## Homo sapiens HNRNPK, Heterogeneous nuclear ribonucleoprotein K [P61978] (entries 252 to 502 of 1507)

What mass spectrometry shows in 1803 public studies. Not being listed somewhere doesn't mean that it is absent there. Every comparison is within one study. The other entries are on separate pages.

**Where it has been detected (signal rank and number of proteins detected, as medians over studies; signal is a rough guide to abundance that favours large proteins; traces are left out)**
• HGEK-16 gingival keratinocytes (Homo sapiens with Aggregatibacter aphrophilus with Aggregatibacter actinomycetemcomitans) | #46 of 3300 (1 study)
• HGEK-16 gingival keratinocytes (Homo sapiens with Aggregatibacter aphrophilus) | #46 of 3300 (1 study)
• H1792 cells | #43 of 2900 (1 study)
• cultured cancer cells | #73 of 8300 (1 study)
• CD8+ CAR-T cells | #64 of 6400 (1 study)
• OVCAR-3 cells | #69 of 7300 (3 studies, 40 to 79)
• H292 cells | #33 of 1700 (1 study)
• OECM-1 cells | #66 of 6700 (1 study)
• Hep3B2.1-7 cells | #66 of 6600 (1 study)
• patient-derived glioblastoma cells | #52 of 4100 (1 study)
• bladder cancer cell lines | #57 of 4900 (1 study)
• tumor | #65 of 6200 (1 study)
• C1R cells | #39 of 2200 (1 study)
• kidney endothelial cells | #76 of 8500 (1 study)
• RD cells | #72 of 7700 (2 studies, 51 to 94)
• CD3+ T cells | #46 of 3100 (1 study)
• SQ20B cells | #47 of 3200 (1 study)
• frontal lobe | #45 of 3000 (1 study)
• MFM223 and MDA-MB-231 cells | #69 of 6900 (1 study)
• brainstem organoids | #46 of 3000 (1 study)
• LNCaP AI cells | #69 of 6700 (1 study)
• A549 cells (Homo sapiens with Human adenovirus C serotype 5) | #63 of 5600 (1 study)
• U251 cells | #62 of 5400 (3 studies, 30 to 66)
• A431/CCKBR cells | #50 of 3500 (1 study)
• PEER cells | #49 of 3400 (1 study)
• epidermis of skin equivalent | #51 of 3700 (1 study)
• U2OS cells | #59 of 4800 (20 studies, middle half 44 to 71)
• hESC-derived organoids | #72 of 7200 (1 study)
• LNCaP-abl cells | #37 of 1900 (1 study)
• UM-UC-3 cells | #55 of 4100 (2 studies, 43 to 67)
• UMRC-2 cells | #42 of 2400 (1 study)
• OE19 cells | #49 of 3200 (1 study)
• KM12 cells | #64 of 5500 (2 studies, 32 to 96)
• low-grade serous ovarian carcinoma cell lines | #64 of 5500 (1 study)
• iPSC-derived cortical neurons | #64 of 5500 (2 studies, 27 to 100)
• enteroids | #69 of 6300 (1 study)
• naive pluripotent stem cells | #57 of 4300 (1 study)
• OVCAR-8 cells | #68 of 6000 (3 studies, 63 to 68)
• Calu-3 cells | #76 of 7400 (2 studies, 69 to 82)
• SCC-25 cells | #50 of 3300 (1 study)
• cardiac organoids | #64 of 5200 (2 studies, 39 to 88)
• HSC-6 cells | #50 of 3200 (1 study)
• dental pulp stem cells | #58 of 4400 (1 study)
• conventional CD4+ T cells | #48 of 3000 (1 study)
• iPSC-derived cardiomyocytes | #60 of 4600 (8 studies, middle half 36 to 96)
• H441 cells | #77 of 7600 (3 studies, 55 to 97)
• HFF-1 cells (Homo sapiens with Human betaherpesvirus 5) | #63 of 5100 (1 study)
• ACHN cells | #52 of 3400 (1 study)
• SK-MEL-28 cells | #74 of 7000 (2 studies, 54 to 95)
• LGG275 astrocytoma cells | #65 of 5300 (1 study)
• A431 cells | #70 of 6200 (4 studies, 46 to 110)
• SEM cells | #81 of 8100 (1 study)
• MM.1S cells | #68 of 5600 (8 studies, middle half 52 to 95)
• lung endothelial cells | #83 of 8500 (1 study)
• hTERT RPE-1 cells | #76 of 7100 (3 studies, 43 to 120)
• BE(2)-C cells | #66 of 5400 (2 studies, 40 to 93)
• WPMY-1 cells | #50 of 3100 (1 study)
• iPSC-derived neuronal cells | #79 of 7600 (1 study)
• A1847 cells | #60 of 4400 (1 study)
• SW480 cells | #73 of 6500 (9 studies, middle half 36 to 120)
• SUIT-2 cells | #44 of 2300 (2 studies, 43 to 44)
• MUTZ-3 cells | #59 of 4200 (1 study)
• MCF7 cells | #58 of 4000 (37 studies, middle half 43 to 81)
• RPTEC/TERT1 cells | #53 of 3300 (2 studies, 50 to 56)
• Ishikawa cells | #68 of 5400 (2 studies, 62 to 73)
• SNU-423 cells | #75 of 6600 (1 study)
• liver endothelial cells | #85 of 8400 (1 study)
• iPSC-derived myoblasts | #70 of 5700 (1 study)
• HLE-B3 cells | #63 of 4600 (1 study)
• MV4-11 cells | #76 of 6700 (5 studies, 33 to 230)
• granulosa cells | #59 of 4000 (4 studies, 43 to 98)
• PNT1A cells | #68 of 5300 (1 study)
• umbilical vein endothelial cells | #60 of 4100 (6 studies, 54 to 150)
• regulatory T cells | #52 of 3100 (1 study)
• iPSC-derived midbrain dopaminergic neurons | #77 of 6800 (2 studies, 71 to 83)
• CD8+ T cells | #43 of 2100 (5 studies, 34 to 160)
• VM-Cub-1 cells | #46 of 2400 (1 study)
• HEK293T cells (Homo sapiens with Human immunodeficiency virus 2) | #27 of 820 (1 study)
• nasal epithelium ALI culture | #62 of 4300 (1 study)
• H1975 cells | #52 of 3000 (1 study)
• HepG2 cells | #71 of 5600 (21 studies, middle half 40 to 100)
• ChiPS4 cells | #59 of 3900 (1 study)
• HUVEC | #74 of 6000 (7 studies, 30 to 170)
• HGEK-16 gingival keratinocytes (Homo sapiens with Aggregatibacter actinomycetemcomitans) | #55 of 3300 (1 study)
• 2102Ep cells | #54 of 3200 (1 study)
• skeletal muscle organoids | #29 of 920 (1 study)
• intestinal epithelial cell monolayers | #71 of 5500 (1 study)
• cholangiocytes | #83 of 7500 (1 study)
• NCI-H1650 cells | #56 of 3300 (1 study)
• AMO-1 cells | #61 of 3900 (2 studies, 57 to 65)
• HPAF-II cells | #60 of 3800 (2 studies, 51 to 69)
• HL-60 cells | #66 of 4600 (6 studies, 27 to 1700)
• LM2 cells | #84 of 7400 (1 study)
• H1299 cells | #84 of 7300 (3 studies, 31 to 100)
• A549 cells (Homo sapiens with Influenza B virus) | #72 of 5300 (1 study)
• SK-N-BE(2) cells | #80 of 6600 (2 studies, 19 to 140)
• BT12 cells | #48 of 2400 (1 study)
• Patu-T cells | #52 of 2800 (1 study)
• Hs 578T cells | #74 of 5600 (2 studies, 71 to 78)
• oral squamous cell carcinoma | #67 of 4600 (1 study)
• HPDE cells | #50 of 2500 (1 study)
• cerebral organoids | #73 of 5400 (9 studies, middle half 22 to 130)
• LX-2 cells | #85 of 7300 (2 studies, 71 to 99)
• melanoma tumor | #52 of 2700 (1 study)
• NCI-H1975 cells | #74 of 5500 (2 studies, 62 to 86)
• HPAC cells | #49 of 2400 (3 studies, 46 to 130)
• KGN cells | #64 of 4100 (3 studies, 62 to 81)
• stem cell-derived cardiomyocyte aggregates | #63 of 4000 (1 study)
• LPS141 cells | #91 of 8200 (1 study)
• RPMI-8226 cells | #70 of 4900 (3 studies, 53 to 180)
• differentiated neural progenitor cells | #78 of 5900 (1 study)
• cardiac endothelial cells | #93 of 8400 (1 study)
• Huh1 cells | #78 of 5900 (2 studies)
• C-28/I2 cells | #63 of 3800 (1 study)
• SK-N-BE(2)-C cells | #70 of 4700 (1 study)
• SUP-T1 cells | #53 of 2700 (2 studies, 22 to 84)
• bone marrow stromal stem cells | #62 of 3700 (1 study)
• SiHa cells (Homo sapiens with Human papillomavirus type 16) | #64 of 3900 (1 study)
• MDA-MB-435 cells | #46 of 2000 (1 study)
• MEL202 R625G-DEG cells | #91 of 7900 (1 study)
• 1BR3-hTERT cells | #88 of 7400 (1 study)
• pericytes (Homo sapiens with Severe acute respiratory syndrome coronavirus 2) | #83 of 6500 (1 study)
• pericytes (Homo sapiens with Human immunodeficiency virus 1 with Severe acute respiratory syndrome coronavirus 2) | #83 of 6500 (1 study)
• breast cell lines | #50 of 2300 (1 study)
• BPH1 cells | #41 of 1600 (1 study)
• lung airway cells | #40 of 1500 (1 study)
• dermal lymphatic endothelial cells | #71 of 4600 (1 study)
• HMy2.C1R cells | #92 of 7700 (1 study)
• A549 cells | #82 of 6100 (31 studies, middle half 72 to 130)
• NCI-H838 cells | #59 of 3100 (1 study)
• Calu-3 cells (Homo sapiens with Severe acute respiratory syndrome coronavirus 2) | #91 of 7400 (4 studies, 73 to 170)
• PC-3 cells | #74 of 4900 (10 studies, middle half 56 to 90)
• N/TERT keratinocytes | #73 of 4700 (1 study)
• RMG-1 cells | #54 of 2500 (1 study)
• aortic endothelial cells | #84 of 6100 (2 studies, 78 to 90)
• PC-3 and PC-3M cells | #55 of 2600 (1 study)
• pancreatic cancer cells | #85 of 6300 (3 studies, 27 to 130)
• MOLM-13 cells | #75 of 4800 (4 studies, 40 to 170)
• SUIT-2.028 cells | #45 of 1700 (1 study)
• MKN cells | #51 of 2200 (1 study)
• OCI cells | #58 of 2900 (1 study)
• epithelial cells | #58 of 2900 (1 study)
• iPSC-derived astrocytes (Homo sapiens with JC polyomavirus) | #95 of 7600 (1 study)
• maternal-fetal contact region | #38 of 1200 (1 study)
• LN-229 cells | #48 of 2000 (2 studies, 32 to 65)
• iPSC-derived cardioids | #74 of 4600 (1 study)
• bone marrow plasma cells | #77 of 4900 (2 studies, 51 to 100)
• NUGC cells | #52 of 2200 (1 study)
• skin tumor | #65 of 3500 (2 studies, 63 to 67)
• HCA2 fibroblasts | #49 of 2000 (1 study)
• ABC-1 cells | #64 of 3300 (1 study)
• glioblastoma | #65 of 3400 (8 studies, middle half 52 to 76)
• nasal epithelium ALI culture (Homo sapiens with Severe acute respiratory syndrome coronavirus 2) | #73 of 4300 (1 study)
• A549-ACE2 cells | #84 of 5700 (3 studies, 32 to 150)
• H4 neuroglioma cells | #66 of 3500 (1 study)
• Hs 766T cells | #55 of 2400 (2 studies, 49 to 61)
• PL45 cells | #56 of 2500 (1 study)
• T47D cells | #74 of 4300 (8 studies, middle half 51 to 130)
• monocytes | #60 of 2800 (3 studies, 56 to 65)
• SW1710 cells | #57 of 2500 (1 study)
• HBEC3-KT cells | #78 of 4600 (1 study)
• Huh7 cells (Homo sapiens with MERS coronavirus) | #95 of 6900 (1 study)
• HT-29 cells | #97 of 7100 (6 studies, 37 to 250)
• MDA-MB-231 cells | #74 of 4100 (40 studies, middle half 58 to 100)
• HFE cells | #47 of 1700 (1 study)
• ovarian clear cell carcinoma cells | #90 of 6100 (1 study)
• BT-549 cells | #88 of 5900 (4 studies, 46 to 110)
• PANC-1 cells | #71 of 3800 (10 studies, middle half 60 to 100)
• NB4 cells | #81 of 4900 (2 studies, 41 to 120)
• AsPC-1 cells | #73 of 4000 (3 studies, 52 to 74)
• Huh7 cells (Homo sapiens with Severe acute respiratory syndrome coronavirus 2) | #89 of 5900 (2 studies, 55 to 120)
• honeycomb cyst airway | #69 of 3500 (1 study)
• ReN-derived astrocytes | #56 of 2300 (1 study)
• ECRF24 cells | #67 of 3300 (1 study)
• exocrine pancreas parenchyma | #58 of 2500 (1 study)
• Caco-2 cells (Homo sapiens with Severe acute respiratory syndrome coronavirus 2) | #84 of 5100 (4 studies, 47 to 200)
• pheochromocytoma cells | #71 of 3600 (1 study)
• MCF10A cells | #69 of 3400 (11 studies, middle half 44 to 98)
• hTERT-BJ-5ta fibroblasts | #57 of 2300 (1 study)
• JHOC-5 cells | #98 of 6900 (2 studies, 54 to 140)
• small airway | #61 of 2600 (1 study)
• Caco-2 cells | #80 of 4500 (7 studies, 45 to 190)
• HCC827 cells | #80 of 4500 (2 studies, 66 to 94)
• U-87 MG cells | #65 of 3000 (3 studies, 55 to 1200)
• SK-OV-3 cells | #70 of 3400 (6 studies, 20 to 140)
• A549-ACE2 cells (Homo sapiens with Severe acute respiratory syndrome-related coronavirus) | #91 of 5700 (1 study)
• bone marrow | #75 of 3800 (2 studies, 67 to 83)
• 786-O cells | #49 of 1600 (3 studies, 41 to 89)
• monocytes (Homo sapiens with Zika virus) | #65 of 2800 (1 study)
• SF188 cells | #64 of 2800 (1 study)
• DU145 cells | #96 of 6200 (2 studies, 26 to 170)
• A549-ACE2 cells (Homo sapiens with Severe acute respiratory syndrome coronavirus 2) | #92 of 5700 (3 studies, 33 to 160)
• A549 cells (Homo sapiens with Influenza A virus) | #100 of 7100 (4 studies, 52 to 170)
• HaCaT cells | #56 of 2100 (9 studies, middle half 47 to 85)
• iPSC-derived astrocytes | #100 of 6800 (4 studies, 90 to 130)
• MDA-MB-231-LM2 cells | #92 of 5600 (1 study)
• tumor-associated macrophages | #84 of 4700 (2 studies, 51 to 120)
• astrocytes | #78 of 4000 (3 studies, 42 to 190)
• IGROV1 cells | #89 of 5200 (1 study)
• B cells | #67 of 2900 (3 studies, 30 to 180)
• MO3.13 cells | #51 of 1700 (4 studies, 36 to 69)
• RPE1 cells | #68 of 3000 (6 studies, 41 to 170)
• N/TERT-1 keratinocytes | #100 of 6900 (1 study)
• NCI-H660 cells | #120 of 9500 (1 study)
• blood outgrowth endothelial cells | #120 of 8300 (1 study)
• low-density neutrophils | #72 of 3200 (1 study)
• kidney tubular epithelial cells | #120 of 9200 (1 study)
• astrocytes (Homo sapiens with Human immunodeficiency virus 1 with Severe acute respiratory syndrome coronavirus 2) | #95 of 5600 (1 study)
• RD cells (Homo sapiens with Enterovirus A71) | #65 of 2600 (1 study)
• CuFi-5 cells | #78 of 3700 (1 study)
• pancreatic duct-like organoids | #94 of 5200 (2 studies, 30 to 160)
• breast tumor | #75 of 3200 (9 studies, middle half 63 to 99)
• lung tumor | #91 of 4700 (5 studies, 72 to 180)
• colon organoids | #77 of 3300 (3 studies, 61 to 120)
• H226 cells | #75 of 3100 (1 study)
• esophageal epithelium | #67 of 2500 (1 study)
• SK-HEP-1 cells | #81 of 3600 (1 study)
• OSU-CLL cells | #39 of 840 (1 study)
• CD8+ T cell clones | #72 of 2800 (1 study)
• NCI-H23 cells | #100 of 5400 (2 studies, 86 to 110)
• CFPAC-1 cells | #64 of 2200 (2 studies, 59 to 68)
• fibroblasts | #100 of 5700 (6 studies, 45 to 290)
• A-498 cells | #100 of 5300 (2 studies, 66 to 130)
• ARPE-19 cells | #110 of 6600 (2 studies, 81 to 140)
• OE33 cells | #92 of 4600 (2 studies, 77 to 110)
• colorectal tumor | #87 of 4000 (5 studies, 24 to 100)
• T2 cells | #94 of 4700 (1 study)
• striatum | #40 of 840 (1 study)
• OMM2.5 cells | #80 of 3400 (1 study)
• 92-1 cells | #75 of 2900 (1 study)
• NCM460 cells | #51 of 1300 (1 study)
• valve interstitial cells | #120 of 7600 (1 study)
• NCI-H1568 cells | #120 of 7200 (1 study)
• A549 cells (Homo sapiens with Severe acute respiratory syndrome coronavirus 2) | #89 of 4100 (4 studies, 77 to 210)
• skin organoid epidermis | #120 of 7100 (1 study)
• oral squamous cell carcinoma tissue | #58 of 1700 (1 study)
• SNU-C5 cells (Homo sapiens with Escherichia coli) | #140 of 9100 (1 study)
• neuroblastoma cells | #56 of 1600 (3 studies, 44 to 75)
• testis | #88 of 3900 (2 studies, 18 to 160)
• NCI-H2030 cells | #110 of 6500 (2 studies, 87 to 140)
• JSQ-3 cells | #81 of 3300 (1 study)
• KM12L4a cells | #110 of 5600 (1 study)
• pancreas | #86 of 3600 (6 studies, 48 to 110)
• SNU-C5 cells | #130 of 8000 (1 study)
• mammary epithelial and breast cancer cell lines | #94 of 4300 (1 study)
• pancreatic tumor epithelium | #81 of 3200 (1 study)
• SGBS preadipocytes | #74 of 2600 (1 study)
• NCH82 cells | #74 of 2600 (1 study)
• organotypic epidermis | #120 of 6700 (1 study)
• OCI-Ly1 cells | #130 of 7900 (1 study)
• liver metastasis | #120 of 7000 (1 study)